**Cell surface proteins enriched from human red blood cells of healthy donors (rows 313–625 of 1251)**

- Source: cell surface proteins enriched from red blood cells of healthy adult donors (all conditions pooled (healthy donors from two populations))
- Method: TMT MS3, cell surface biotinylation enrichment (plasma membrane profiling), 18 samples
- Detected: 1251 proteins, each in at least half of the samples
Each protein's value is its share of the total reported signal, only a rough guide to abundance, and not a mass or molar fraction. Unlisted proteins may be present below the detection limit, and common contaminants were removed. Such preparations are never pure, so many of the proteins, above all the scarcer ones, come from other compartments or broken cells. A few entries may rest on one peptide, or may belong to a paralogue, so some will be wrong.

VAC14 (Protein VAC14 homolog): 0.053%, annotated in: endosome membrane and microsome membrane; PGP (Glycerol-3-phosphate phosphatase): 0.053%; MPST (3-mercaptopyruvate sulfurtransferase): 0.053%, annotated in: cytoplasm and mitochondrion; TXN (Thioredoxin): 0.052%, annotated in: nucleus and cytoplasm; C9 (Complement component C9): 0.052%, annotated in: secreted and target cell membrane; CUL5 (Cullin-5): 0.052%, annotated in: nucleus; PSMC1 (26S proteasome regulatory subunit 4): 0.052%, found in 9 of 18, annotated in: cytoplasm and nucleus; TMEM237 (Transmembrane protein 237): 0.052%, annotated in: membrane and cell projection; NAP1L4 (Nucleosome assembly protein 1-like 4): 0.052%, annotated in: nucleus and cytoplasm; ACACA (Acetyl-CoA carboxylase 1): 0.052%, annotated in: cytoplasm and cytosol; SLC2A4 (Solute carrier family 2, facilitated glucose transporter member 4): 0.051%, annotated in: cell membrane and endomembrane system; LRRC57 (Leucine-rich repeat-containing protein 57): 0.051%, annotated in: membrane; IL15RA (Interleukin-15 receptor subunit alpha): 0.051%, annotated in: membrane and nucleus; HMBS (Porphobilinogen deaminase): 0.051%, annotated in: cytoplasm and cytosol; XPNPEP1 (Xaa-Pro aminopeptidase 1): 0.051%, found in 9 of 18, annotated in: cytoplasm and cytosol; HSPA9 (Stress-70 protein, mitochondrial): 0.051%, annotated in: mitochondrion and nucleus; TMBIM1 (Protein lifeguard 3): 0.051%, annotated in: membrane and lysosome; SPPL2A (Signal peptide peptidase-like 2A): 0.05%, annotated in: late endosome membrane and lysosome; TMC6 (Transmembrane channel-like protein 6): 0.05%, annotated in: endoplasmic reticulum and Golgi; TTLL12 (Tubulin--tyrosine ligase-like protein 12): 0.049%, found in 9 of 18, annotated in: cytoplasm and midbody; FDPS (Farnesyl pyrophosphate synthase): 0.049%, found in 9 of 18, annotated in: cytoplasm; SLC7A1 (High affinity cationic amino acid transporter 1): 0.049%, annotated in: cell membrane.
TKT (Transketolase): 0.049%; PLXNC1 (Plexin-C1): 0.049%, annotated in: membrane; CCS (Copper chaperone for superoxide dismutase): 0.049%, annotated in: cytoplasm; ALDH1A1 (Aldehyde dehydrogenase 1A1): 0.049%, annotated in: cytoplasm and cytosol; PRNP (Major prion protein): 0.049%, annotated in: cell membrane and Golgi; BLVRA (Biliverdin reductase A): 0.049%, annotated in: cytoplasm and cytosol; APOC3 (Apolipoprotein C-III): 0.049%, annotated in: secreted; DARS1 (Aspartate--tRNA ligase, cytoplasmic): 0.049%, annotated in: cytoplasm and cytosol; AP2M1 (AP-2 complex subunit mu): 0.049%, annotated in: cell membrane and membrane; DTYMK (Thymidylate kinase): 0.048%; GDI2 (Rab GDP dissociation inhibitor beta): 0.048%, annotated in: cytoplasm and membrane; CCT2 (T-complex protein 1 subunit beta): 0.048%, annotated in: cytoplasm; PSMC2 (26S proteasome regulatory subunit 7): 0.048%, found in 9 of 18, annotated in: cytoplasm; AHCY (Adenosylhomocysteinase): 0.047%, annotated in: cytoplasm and melanosome; MYH14 (Myosin-14): 0.047%; HBQ1 (Hemoglobin subunit theta-1): 0.047%; AP2A1 (AP-2 complex subunit alpha-1): 0.047%, found in 9 of 18, annotated in: cell membrane and membrane; GNB2 (Guanine nucleotide-binding protein G(I)/G(S)/G(T) subunit beta-2): 0.047%, annotated in: cytoplasm and perinuclear region; RAB5C (Ras-related protein Rab-5C): 0.046%, annotated in: cell membrane and early endosome membrane; PPME1 (Protein phosphatase methylesterase 1): 0.046%; UBE2L3 (Ubiquitin-conjugating enzyme E2 L3): 0.045%, annotated in: nucleus and cytoplasm; HSPA1B (Heat shock 70 kDa protein 1B): 0.045%, annotated in: cytoplasm and cytoskeleton.
ENDOD1 (Endonuclease domain-containing 1 protein): 0.045%, annotated in: secreted; PEBP1 (Phosphatidylethanolamine-binding protein 1): 0.045%, annotated in: cytoplasm; UBE2V1 (Ubiquitin-conjugating enzyme E2 variant 1): 0.045%, annotated in: nucleus; NAE1 (NEDD8-activating enzyme E1 regulatory subunit): 0.045%, annotated in: cell membrane; SERPING1 (Plasma protease C1 inhibitor): 0.045%, annotated in: secreted; ADD2 (Beta-adducin): 0.044%, annotated in: cytoplasm and cytoskeleton; CD151 (CD151 antigen): 0.044%, annotated in: cell membrane; F12 (Coagulation factor XII): 0.044%, annotated in: secreted; PSMC6 (26S proteasome regulatory subunit 10B): 0.044%, annotated in: cytoplasm and nucleus; GNAI2 (Guanine nucleotide-binding protein G(i) subunit alpha-2): 0.044%, annotated in: cytoplasm and cytoskeleton; PKM (Pyruvate kinase PKM): 0.044%, annotated in: cytoplasm and nucleus; CLDND1 (Claudin domain-containing protein 1): 0.043%, annotated in: cell junction and tight junction; ATP6V0A1 (V-type proton ATPase 116 kDa subunit a 1): 0.043%, annotated in: cytoplasmic vesicle and clathrin-coated vesicle membrane; GSN (Gelsolin): 0.042%, annotated in: cytoplasm and cytoskeleton; DNAJB1 (DnaJ homolog subfamily B member 1): 0.042%, annotated in: cytoplasm and nucleus; CARM1 (Histone-arginine methyltransferase CARM1): 0.042%, found in 9 of 18, annotated in: nucleus and cytoplasm; G6PD (Glucose-6-phosphate 1-dehydrogenase): 0.042%, annotated in: cytoplasm and cytosol; ALDH9A1 (4-trimethylaminobutyraldehyde dehydrogenase): 0.042%, annotated in: cytoplasm and cytosol; LDHB (L-lactate dehydrogenase B chain): 0.042%, annotated in: cytoplasm and mitochondrion; PTPA (Serine/threonine-protein phosphatase 2A activator): 0.042%, annotated in: cytoplasm and nucleus; MCTS1 (Malignant T-cell-amplified sequence 1): 0.041%, annotated in: cytoplasm; IPO11 (Importin-11): 0.041%, annotated in: cytoplasm and nucleus.
SLC19A1 (Reduced folate transporter): 0.041%, annotated in: cell membrane and apical cell membrane; LGALS1 (Galectin-1): 0.041%, annotated in: secreted and extracellular space; INSR (Insulin receptor): 0.041%, annotated in: cell membrane and late endosome; IGHG2 (Immunoglobulin heavy constant gamma 2): 0.041%, annotated in: secreted and cell membrane; CTPS1 (CTP synthase 1): 0.041%, annotated in: cytoplasm and cytosol; PSMA5 (Proteasome subunit alpha type-5): 0.041%, annotated in: cytoplasm and nucleus; NRAS (GTPase NRas): 0.04%, annotated in: cell membrane and Golgi; HNRNPK (Heterogeneous nuclear ribonucleoprotein K): 0.04%, annotated in: cytoplasm and nucleus; BTN2A1 (Butyrophilin subfamily 2 member A1): 0.04%, annotated in: membrane; OTUB1 (Ubiquitin thioesterase OTUB1): 0.04%, annotated in: cytoplasm; RAB35 (Ras-related protein Rab-35): 0.04%, annotated in: cell membrane and membrane; LCMT1 (Leucine carboxyl methyltransferase 1): 0.04%; PEAR1 (Platelet endothelial aggregation receptor 1): 0.04%, annotated in: cell membrane and cell projection; PAFAH1B1 (Platelet-activating factor acetylhydrolase IB subunit beta): 0.04%, found in 9 of 18, annotated in: cytoplasm and cytoskeleton; TPM3 (Tropomyosin alpha-3 chain): 0.04%, annotated in: cytoplasm and cytoskeleton; ATP1B1 (Sodium/potassium-transporting ATPase subunit beta-1): 0.039%, annotated in: cell membrane and apical cell membrane; CARS1 (Cysteine--tRNA ligase, cytoplasmic): 0.039%, found in 9 of 18, annotated in: cytoplasm; PPP2R5D (Serine/threonine-protein phosphatase 2A 56 kDa regulatory subunit delta isoform): 0.038%, annotated in: cytoplasm and nucleus; FN1 (Fibronectin): 0.038%, annotated in: secreted and extracellular space; ANO6 (Anoctamin-6): 0.038%, annotated in: cell membrane; ZDHHC20 (Palmitoyltransferase ZDHHC20): 0.038%, annotated in: Golgi and cell membrane; ATP1B3 (Sodium/potassium-transporting ATPase subunit beta-3): 0.038%, annotated in: apical cell membrane and basolateral cell membrane.
UCHL5 (Ubiquitin carboxyl-terminal hydrolase isozyme L5): 0.038%, found in 9 of 18, annotated in: cytoplasm and nucleus; VPS13A (Intermembrane lipid transfer protein VPS13A): 0.038%, found in 9 of 18, annotated in: mitochondrion and endoplasmic reticulum; WIPI2 (WD repeat domain phosphoinositide-interacting protein 2): 0.038%, annotated in: preautophagosomal structure membrane; DAAM1 (Disheveled-associated activator of morphogenesis 1): 0.038%, annotated in: cytoplasm and cytoskeleton; CZIB (CXXC motif containing zinc binding protein): 0.037%; EIF4A3 (Eukaryotic initiation factor 4A-III): 0.037%, annotated in: nucleus and cytoplasm; PGD (6-phosphogluconate dehydrogenase, decarboxylating): 0.037%, annotated in: cytoplasm; RAB18 (Ras-related protein Rab-18): 0.037%, annotated in: endoplasmic reticulum and Golgi; PPA1 (Inorganic pyrophosphatase): 0.037%, annotated in: cytoplasm; USP7 (Ubiquitin carboxyl-terminal hydrolase 7): 0.037%, annotated in: nucleus and cytoplasm; BPNT1 (3'(2'),5'-bisphosphate nucleotidase 1): 0.036%, found in 9 of 18; ANXA7 (Annexin A7): 0.036%; SOD1 (Superoxide dismutase [Cu-Zn]): 0.035%, annotated in: cytoplasm and nucleus; HSPB1 (Heat shock protein beta-1): 0.035%, annotated in: cytoplasm and nucleus; HAGH (Hydroxyacylglutathione hydrolase, mitochondrial): 0.035%, annotated in: mitochondrion and cytoplasm; HSP90B1 (Endoplasmin): 0.035%, annotated in: endoplasmic reticulum and sarcoplasmic reticulum lumen; WNK1 (Serine/threonine-protein kinase WNK1): 0.035%, annotated in: cytoplasm and nucleus; DERA (Deoxyribose-phosphate aldolase): 0.035%, annotated in: cytoplasm and cytoplasmic granule; RARS1 (Arginine--tRNA ligase, cytoplasmic): 0.035%, annotated in: cytoplasm and cytosol; GCLM (Glutamate--cysteine ligase regulatory subunit): 0.035%; CTPS2 (CTP synthase 2): 0.034%; PPP6C (Serine/threonine-protein phosphatase 6 catalytic subunit): 0.034%, annotated in: mitochondrion and cytoplasm.
LDHA (L-lactate dehydrogenase A chain): 0.034%, annotated in: cytoplasm; C4A (Complement C4-A): 0.034%, annotated in: secreted and synapse; PGLYRP2 (N-acetylmuramoyl-L-alanine amidase): 0.034%, annotated in: secreted and membrane; QNG1 (Queuosine 5'-phosphate N-glycosylase/hydrolase): 0.033%, found in 9 of 18; ALDH16A1 (Aldehyde dehydrogenase family 16 member A1): 0.033%, found in 9 of 18; VPS4A (Vacuolar protein sorting-associated protein 4A): 0.033%, annotated in: late endosome membrane and midbody; NAP1L1 (Nucleosome assembly protein 1-like 1): 0.033%, found in 9 of 18, annotated in: nucleus and melanosome; DCXR (L-xylulose reductase): 0.033%, annotated in: membrane; RUVBL1 (RuvB-like 1): 0.033%, found in 9 of 18, annotated in: nucleus and nucleoplasm; UBA3 (NEDD8-activating enzyme E1 catalytic subunit): 0.033%, found in 9 of 18; MPZL1 (Myelin protein zero-like protein 1): 0.032%, annotated in: membrane; MRI1 (Methylthioribose-1-phosphate isomerase): 0.032%, annotated in: nucleus and cytoplasm; APOA4 (Apolipoprotein A-IV): 0.032%, annotated in: secreted; HBM (Hemoglobin subunit mu): 0.032%; CARHSP1 (Calcium-regulated heat-stable protein 1): 0.032%, annotated in: cytoplasm and p-body; GSTP1 (Glutathione S-transferase P): 0.032%, annotated in: cytoplasm and mitochondrion; RPS17 (Small ribosomal subunit protein eS17): 0.032%, annotated in: cytoplasm and nucleus; PPP6R1 (Serine/threonine-protein phosphatase 6 regulatory subunit 1): 0.032%, annotated in: cytoplasm; ACSL4 (Long-chain-fatty-acid--CoA ligase 4): 0.032%, annotated in: mitochondrion and peroxisome; RAB5B (Ras-related protein Rab-5B): 0.032%, annotated in: cell membrane and early endosome membrane; ALAD (Delta-aminolevulinic acid dehydratase): 0.031%, annotated in: cytoplasm and cytosol; COPS4 (COP9 signalosome complex subunit 4): 0.031%, found in 9 of 18, annotated in: cytoplasm and nucleus.
CUL1 (Cullin-1): 0.031%; ACAT2 (Acetyl-CoA acetyltransferase, cytosolic): 0.031%, annotated in: cytoplasm and cytosol; ATP6AP1 (V-type proton ATPase subunit S1): 0.031%, annotated in: endoplasmic reticulum and cytoplasmic vesicle; HSPD1 (60 kDa heat shock protein, mitochondrial): 0.031%, annotated in: mitochondrion; TANGO2 (Transport and Golgi organization protein 2 homolog): 0.03%, annotated in: cytoplasm and mitochondrion; TENT5C (Terminal nucleotidyltransferase 5C): 0.03%, annotated in: nucleus and cytoplasm; YARS1 (Tyrosine--tRNA ligase, cytoplasmic): 0.03%, found in 9 of 18, annotated in: cytoplasm and nucleus; CNRIP1 (CB1 cannabinoid receptor-interacting protein 1): 0.03%; MOB1B (MOB kinase activator 1B): 0.03%, annotated in: cytoplasm and nucleus; IGKC (Immunoglobulin kappa constant): 0.03%, annotated in: secreted and cell membrane; GPX4 (Phospholipid hydroperoxide glutathione peroxidase GPX4): 0.03%, found in 9 of 18, annotated in: mitochondrion and cytoplasm; INPP5D (Phosphatidylinositol 3,4,5-trisphosphate 5-phosphatase 1): 0.03%, annotated in: cytoplasm and cell membrane; TMOD1 (Tropomodulin-1): 0.03%, annotated in: cytoplasm and cytoskeleton; SLC44A1 (Choline transporter-like protein 1): 0.03%, annotated in: cell membrane and mitochondrion; PDIA3 (Protein disulfide-isomerase A3): 0.03%, annotated in: endoplasmic reticulum and melanosome; DNAJA4 (DnaJ homolog subfamily A member 4): 0.03%, annotated in: membrane; DDB1 (DNA damage-binding protein 1): 0.029%, annotated in: cytoplasm and nucleus; CAST (Calpastatin): 0.029%; FN3KRP (Ketosamine-3-kinase): 0.029%; EIF4G1 (Eukaryotic translation initiation factor 4 gamma 1): 0.029%, annotated in: cytoplasm and nucleus; APOF (Apolipoprotein F): 0.029%, annotated in: secreted; RANBP1 (Ran-specific GTPase-activating protein): 0.029%.
LGALS7 (Galectin-7): 0.029%, annotated in: cytoplasm and nucleus; XG (Glycoprotein Xg): 0.029%, annotated in: cell membrane; ATG7 (Ubiquitin-like modifier-activating enzyme ATG7): 0.029%, annotated in: cytoplasm and preautophagosomal structure; RAB14 (Ras-related protein Rab-14): 0.029%, annotated in: recycling endosome and early endosome membrane; APOA2 (Apolipoprotein A-II): 0.028%, annotated in: secreted; GNG5 (Guanine nucleotide-binding protein G(I)/G(S)/G(O) subunit gamma-5): 0.028%, annotated in: cell membrane; LMNA (Prelamin-A/C): 0.028%, annotated in: nucleus and nucleoplasm; HGH1 (Protein HGH1 homolog): 0.028%; CD36 (Platelet glycoprotein 4): 0.028%, annotated in: cell membrane and membrane raft; CALR (Calreticulin): 0.028%, annotated in: endoplasmic reticulum and cytoplasm; EEF2 (Elongation factor 2): 0.028%, annotated in: cytoplasm and nucleus; DNAJA2 (DnaJ homolog subfamily A member 2): 0.027%, annotated in: membrane; WDR81 (WD repeat-containing protein 81): 0.027%, annotated in: early endosome membrane and late endosome membrane; PIP4K2A (Phosphatidylinositol 5-phosphate 4-kinase type-2 alpha): 0.027%, annotated in: cell membrane and nucleus; HRG (Histidine-rich glycoprotein): 0.027%, annotated in: secreted; PDCD6 (Programmed cell death protein 6): 0.027%, found in 9 of 18, annotated in: endoplasmic reticulum and cytoplasmic vesicle; P4HB (Protein disulfide-isomerase): 0.027%, annotated in: endoplasmic reticulum and melanosome; GNAI3 (Guanine nucleotide-binding protein G(i) subunit alpha-3): 0.026%, annotated in: cytoplasm and cell membrane; PITHD1 (PITH domain-containing protein 1): 0.026%, found in 9 of 18, annotated in: cytoplasm; GC (Vitamin D-binding protein): 0.026%, annotated in: secreted; EIF2B1 (Translation initiation factor eIF2B subunit alpha): 0.026%, annotated in: cytoplasm and cytosol; SERPINH1 (Serpin H1): 0.026%, annotated in: endoplasmic reticulum.
EEF1G (Elongation factor 1-gamma): 0.026%, found in 9 of 18; LPIN2 (Phosphatidate phosphatase LPIN2): 0.026%, found in 9 of 18, annotated in: nucleus and cytoplasm; LGALS8 (Galectin-8): 0.026%, annotated in: cytoplasmic vesicle and cytoplasm; MAPRE1 (Microtubule-associated protein RP/EB family member 1): 0.025%, annotated in: cytoplasm and cytoskeleton; GLO1 (Lactoylglutathione lyase): 0.025%; GRK6 (G protein-coupled receptor kinase 6): 0.025%, annotated in: membrane; PROS1 (Vitamin K-dependent protein S): 0.025%, annotated in: secreted; LYPLA2 (Acyl-protein thioesterase 2): 0.025%, annotated in: cytoplasm; TLCD4 (TLC domain-containing protein 4): 0.025%, annotated in: membrane; AHNAK (Neuroblast differentiation-associated protein AHNAK): 0.025%, found in 9 of 18, annotated in: nucleus; SMAGP (Small cell adhesion glycoprotein): 0.025%, annotated in: cell membrane and cytoplasmic vesicle membrane; STXBP3 (Syntaxin-binding protein 3): 0.025%, annotated in: cytoplasm and cytosol; WBP2 (WW domain-binding protein 2): 0.025%, annotated in: cytoplasm and nucleus; OTULIN (Ubiquitin thioesterase otulin): 0.024%, annotated in: cytoplasm; RABGGTA (Geranylgeranyl transferase type-2 subunit alpha): 0.024%, found in 9 of 18; TMEM94 (Transmembrane protein 94): 0.024%, annotated in: endoplasmic reticulum; DNAJC13 (DnaJ homolog subfamily C member 13): 0.024%, annotated in: early endosome and early endosome membrane; SH3GLB2 (Endophilin-B2): 0.024%, found in 9 of 18, annotated in: cytoplasm; LYPLA1 (Acyl-protein thioesterase 1): 0.024%, annotated in: cytoplasm and cell membrane; DDX17 (Probable ATP-dependent RNA helicase DDX17): 0.024%, annotated in: nucleus and nucleolus; IST1 (IST1 homolog): 0.024%, annotated in: cytoplasmic vesicle and cytoplasm; LAP3 (Cytosol aminopeptidase): 0.024%, annotated in: cytoplasm.
PPP5C (Serine/threonine-protein phosphatase 5): 0.023%, found in 9 of 18, annotated in: nucleus and cytoplasm; BOLA2 (BolA-like protein 2): 0.023%, annotated in: cytoplasm and nucleus; PTPN11 (Tyrosine-protein phosphatase non-receptor type 11): 0.023%, found in 9 of 18, annotated in: cytoplasm and nucleus; PDXP (Chronophin): 0.023%, annotated in: cytoplasm and cytosol; CMPK1 (UMP-CMP kinase): 0.023%, annotated in: nucleus and cytoplasm; SUMO3 (Small ubiquitin-related modifier 3): 0.023%, annotated in: cytoplasm and nucleus; TBC1D24 (TBC1 domain family member 24): 0.023%, annotated in: cell membrane and cytoplasm; SACM1L (Phosphatidylinositol-3-phosphatase SAC1): 0.023%, found in 9 of 18, annotated in: endoplasmic reticulum and Golgi; WDR91 (WD repeat-containing protein 91): 0.023%, annotated in: early endosome membrane and late endosome membrane; FKBP4 (Peptidyl-prolyl cis-trans isomerase FKBP4): 0.023%, found in 9 of 18, annotated in: cytoplasm and cytosol; CAPNS1 (Calpain small subunit 1): 0.022%, annotated in: cytoplasm and cell membrane; PRPSAP2 (Phosphoribosyl pyrophosphate synthase-associated protein 2): 0.022%; PSMB6 (Proteasome subunit beta type-6): 0.022%, annotated in: cytoplasm and nucleus; GPX1 (Glutathione peroxidase 1): 0.022%, found in 9 of 18, annotated in: cytoplasm and mitochondrion; CPNE3 (Copine-3): 0.022%, found in 9 of 18, annotated in: nucleus and cytoplasm; RAB3GAP2 (Rab3 GTPase-activating protein non-catalytic subunit): 0.022%, annotated in: cytoplasm and endoplasmic reticulum; P2RY1 (P2Y purinoceptor 1): 0.022%, annotated in: cell membrane; BST2 (Bone marrow stromal antigen 2): 0.022%, annotated in: Golgi and cell membrane; FLOT2 (Flotillin-2): 0.022%, found in 9 of 18, annotated in: cell membrane and membrane; USP47 (Ubiquitin carboxyl-terminal hydrolase 47): 0.022%, annotated in: cytoplasm; CMBL (Carboxymethylenebutenolidase homolog): 0.022%, annotated in: cytoplasm and cytosol; DHX9 (ATP-dependent RNA helicase A): 0.021%, found in 9 of 18, annotated in: nucleus and nucleoplasm.
ARG1 (Arginase-1): 0.021%, annotated in: cytoplasm and cytoplasmic granule; ITGB3 (Integrin beta-3): 0.021%, annotated in: cell membrane and cell projection; YLPM1 (YLP motif-containing protein 1): 0.021%, found in 9 of 18, annotated in: nucleus; CPN2 (Carboxypeptidase N subunit 2): 0.021%, annotated in: secreted; CYBRD1 (Plasma membrane ascorbate-dependent reductase CYBRD1): 0.021%, annotated in: cell membrane and apical cell membrane; GPS1 (COP9 signalosome complex subunit 1): 0.021%, found in 9 of 18, annotated in: cytoplasm and nucleus; C4BPA (C4b-binding protein alpha chain): 0.021%, found in 9 of 18, annotated in: secreted; Mgu (Uroporphyrinogen-III synthase): 0.021%, annotated in: cytoplasm and cytosol; FABP5 (Fatty acid-binding protein 5): 0.021%, annotated in: cytoplasm and nucleus; ACTN1 (Alpha-actinin-1): 0.021%, annotated in: cytoplasm and cytoskeleton; PFN1 (Profilin-1): 0.021%, annotated in: cytoplasm and cytoskeleton; ANP32B (Acidic leucine-rich nuclear phosphoprotein 32 family member B): 0.021%, found in 9 of 18, annotated in: nucleus and cytoplasm; FZD5 (Frizzled-5): 0.021%, annotated in: cell membrane and Golgi; APEH (Acylamino-acid-releasing enzyme): 0.021%, found in 9 of 18, annotated in: cytoplasm; CHORDC1 (Cysteine and histidine-rich domain-containing protein 1): 0.02%; KPNA1 (Importin subunit alpha-5): 0.02%, annotated in: cytoplasm and nucleus; TBC1D17 (TBC1 domain family member 17): 0.02%, annotated in: cytoplasmic vesicle and autophagosome; GTPBP1 (GTP-binding protein 1): 0.02%, annotated in: cytoplasm; TM9SF3 (Transmembrane 9 superfamily member 3): 0.02%, annotated in: membrane; GSR (Glutathione reductase, mitochondrial): 0.02%, annotated in: mitochondrion and cytoplasm; SLC7A5 (Large neutral amino acids transporter small subunit 1): 0.02%, found in 9 of 18, annotated in: apical cell membrane and cell membrane; SERPINA4 (Kallistatin): 0.02%, annotated in: secreted.
PYCR3 (Pyrroline-5-carboxylate reductase 3): 0.02%, annotated in: cytoplasm; PSMA1 (Proteasome subunit alpha type-1): 0.02%, annotated in: cytoplasm and nucleus; IGLL5 (Immunoglobulin lambda-like polypeptide 5): 0.02%, annotated in: secreted; DBNL (Drebrin-like protein): 0.02%, annotated in: cytoplasm and cytoskeleton; KPNA3 (Importin subunit alpha-4): 0.02%, annotated in: cytoplasm and nucleus; TLN2 (Talin-2): 0.02%, annotated in: cytoplasm and cell junction; CYRIB (CYFIP-related Rac1 interactor B): 0.02%, annotated in: membrane and mitochondrion; PLP2 (Proteolipid protein 2): 0.02%, annotated in: membrane; H4C1 (Histone H4): 0.02%, annotated in: nucleus and chromosome; CRLF3 (Cytokine receptor-like factor 3): 0.019%, found in 9 of 18, annotated in: cytoplasm; PPIB (Peptidyl-prolyl cis-trans isomerase B): 0.019%, annotated in: virion and endoplasmic reticulum; ADAM9 (Disintegrin and metalloproteinase domain-containing protein 9): 0.019%, annotated in: cell membrane and secreted; CAPZB (F-actin-capping protein subunit beta): 0.019%, annotated in: cytoplasm and cytoskeleton; PFKP (ATP-dependent 6-phosphofructokinase, platelet type): 0.019%, annotated in: cytoplasm; MASP1 (Mannan-binding lectin serine protease 1): 0.019%, annotated in: secreted; TPM1 (Tropomyosin alpha-1 chain): 0.019%, found in 9 of 18, annotated in: cytoplasm and cytoskeleton; TMT1A (Thiol S-methyltransferase TMT1A): 0.019%, annotated in: lipid droplet and endoplasmic reticulum; PPP6R3 (Serine/threonine-protein phosphatase 6 regulatory subunit 3): 0.019%, found in 9 of 18, annotated in: cytoplasm and nucleus; SERINC1 (Serine incorporator 1): 0.019%, annotated in: endoplasmic reticulum; HLA-C (HLA class I histocompatibility antigen, C alpha chain): 0.019%, annotated in: cell membrane and endoplasmic reticulum; DENR (Density-regulated protein): 0.019%, annotated in: cytoplasm; RAB5A (Ras-related protein Rab-5A): 0.019%, annotated in: cell membrane and early endosome membrane.
CFI (Complement factor I): 0.019%, found in 9 of 18, annotated in: secreted and extracellular space; VPS4B (Vacuolar protein sorting-associated protein 4B): 0.019%, found in 9 of 18, annotated in: late endosome membrane; SORD (Sorbitol dehydrogenase): 0.018%, annotated in: mitochondrion and cell projection; SELPLG (P-selectin glycoprotein ligand 1): 0.018%, found in 9 of 18, annotated in: membrane; ASAP1 (Arf-GAP with SH3 domain, ANK repeat and PH domain-containing protein 1): 0.018%, annotated in: cytoplasm and membrane; YWHAQ (14-3-3 protein theta): 0.018%, annotated in: cytoplasm; PPM1A (Protein phosphatase 1A): 0.018%, annotated in: nucleus and cytoplasm; CYB5R3 (NADH-cytochrome b5 reductase 3): 0.018%, annotated in: endoplasmic reticulum and mitochondrion; FAF1 (FAS-associated factor 1): 0.018%, found in 9 of 18, annotated in: nucleus; P0CG05: 0.018%; ANXA1 (Annexin A1): 0.018%, annotated in: nucleus and cytoplasm; RPL4 (Large ribosomal subunit protein uL4): 0.018%, annotated in: cytoplasm; KPNA4 (Importin subunit alpha-3): 0.018%, found in 9 of 18, annotated in: cytoplasm and nucleus; CAP1 (Adenylyl cyclase-associated protein 1): 0.018%, annotated in: cell membrane; GPLD1 (Phosphatidylinositol-glycan-specific phospholipase D): 0.018%, annotated in: secreted; CLNS1A (Methylosome subunit pICln): 0.018%, annotated in: cytoplasm and cytosol; CORO7 (Coronin-7): 0.018%, found in 9 of 18, annotated in: Golgi and cytoplasmic vesicle; EIF5 (Eukaryotic translation initiation factor 5): 0.017%, annotated in: cytoplasm; RRM1 (Ribonucleoside-diphosphate reductase large subunit): 0.017%, found in 9 of 18, annotated in: cytoplasm; PCBP1 (Poly(rC)-binding protein 1): 0.017%, annotated in: nucleus and cytoplasm; DCUN1D1 (DCN1-like protein 1): 0.017%, found in 9 of 18, annotated in: nucleus and cytoplasm; PLIN3 (Perilipin-3): 0.017%, annotated in: lipid droplet and endosome membrane.
DNAJB2 (DnaJ homolog subfamily B member 2): 0.017%, annotated in: cytoplasm and nucleus; SERPINA10 (Protein Z-dependent protease inhibitor): 0.017%, annotated in: secreted; ANXA5 (Annexin A5): 0.017%; ZZEF1 (Zinc finger ZZ-type and EF-hand domain-containing protein 1): 0.017%; PLSCR4 (Phospholipid scramblase 4): 0.017%, annotated in: cell membrane and nucleus; LNPEP (Leucyl-cystinyl aminopeptidase): 0.017%, annotated in: cell membrane and secreted; MAPK1 (Mitogen-activated protein kinase 1): 0.017%, annotated in: cytoplasm and cytoskeleton; A1BG (Alpha-1B-glycoprotein): 0.017%, annotated in: secreted; C1R (Complement C1r subcomponent): 0.017%, annotated in: secreted and cell surface; RTN3 (Reticulon-3): 0.017%, annotated in: endoplasmic reticulum and Golgi; TATDN1 (Deoxyribonuclease TATDN1): 0.017%, found in 9 of 18, annotated in: nucleus; TMEM9 (Proton-transporting V-type ATPase complex assembly regulator TMEM9): 0.017%, annotated in: lysosome and late endosome membrane; HSPA6 (Heat shock 70 kDa protein 6): 0.017%; RPS3 (Small ribosomal subunit protein uS3): 0.017%, annotated in: cytoplasm and nucleus; RAB10 (Ras-related protein Rab-10): 0.017%, annotated in: cytoplasmic vesicle membrane and Golgi; HNRNPH1 (Heterogeneous nuclear ribonucleoprotein H): 0.017%, annotated in: nucleus and nucleoplasm; SLC9A6 (Sodium/hydrogen exchanger 6): 0.017%, annotated in: endosome membrane and recycling endosome membrane; MINDY3 (Ubiquitin carboxyl-terminal hydrolase MINDY-3): 0.017%, found in 9 of 18, annotated in: nucleus; A2M (Alpha-2-macroglobulin): 0.017%, annotated in: secreted; RPLP2 (Large ribosomal subunit protein P2): 0.016%; TFPI (Tissue factor pathway inhibitor): 0.016%, found in 9 of 18, annotated in: secreted and microsome membrane; F10 (Coagulation factor X): 0.016%, annotated in: secreted.
PDE12 (2',5'-phosphodiesterase 12): 0.016%, found in 9 of 18, annotated in: mitochondrion; PGM2 (Phosphopentomutase): 0.016%, annotated in: cytoplasm and cytosol; LMAN2 (Vesicular integral-membrane protein VIP36): 0.016%, annotated in: endoplasmic reticulum and Golgi; STAT5B (Signal transducer and activator of transcription 5B): 0.016%, found in 9 of 18, annotated in: cytoplasm and nucleus; THOP1 (Thimet oligopeptidase): 0.016%, found in 9 of 18, annotated in: cytoplasm.